**eif3h.L (Eukaryotic translation initiation factor 3 subunit H), Xenopus laevis [A0A1L8FZW4]**

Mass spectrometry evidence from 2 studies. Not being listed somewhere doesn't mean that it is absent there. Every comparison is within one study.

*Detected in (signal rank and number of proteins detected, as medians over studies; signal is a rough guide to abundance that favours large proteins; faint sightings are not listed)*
• oocytes | rank 260 of 5100 (1 study)

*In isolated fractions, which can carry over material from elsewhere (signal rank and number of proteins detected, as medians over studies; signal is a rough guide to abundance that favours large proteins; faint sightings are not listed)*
• egg extract, sucrose gradient fraction | rank 110 of 2000 (1 study)

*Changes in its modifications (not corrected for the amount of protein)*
• T276 phosphorylation (A0A1L8FZW4): progesterone-matured Xenopus laevis oocytes injected with HA-TRIM21 mRNA; Gwl depletion vs control antibody, 4 h after germinal vesicle breakdown: 2.7x lower (n=5)
• T7 phosphorylation (A0A1L8FZW4): progesterone-matured Xenopus laevis oocytes injected with HA-TRIM21 mRNA; Gwl depletion vs control antibody, at germinal vesicle breakdown: 34x lower (n=5)
• T7 phosphorylation (A0A1L8FZW4): progesterone-matured Xenopus laevis oocytes injected with HA-TRIM21 mRNA; Gwl depletion vs control antibody, 4 h after germinal vesicle breakdown: 10x lower (n=5)